## Flavobacterium johnsoniae Nitrilase/cyanide hydratase and apolipoprotein N-acyltransferase (Fjoh_3416)

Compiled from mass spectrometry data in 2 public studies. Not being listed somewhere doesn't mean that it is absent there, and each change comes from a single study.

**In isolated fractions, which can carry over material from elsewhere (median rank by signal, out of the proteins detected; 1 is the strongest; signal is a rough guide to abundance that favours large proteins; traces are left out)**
cultured cells, culture medium | #260 of 1200 (1 study)
cultured cells, soluble fraction | #450 of 2400 (1 study)
cultured cells, outer membrane | #400 of 1800 (1 study)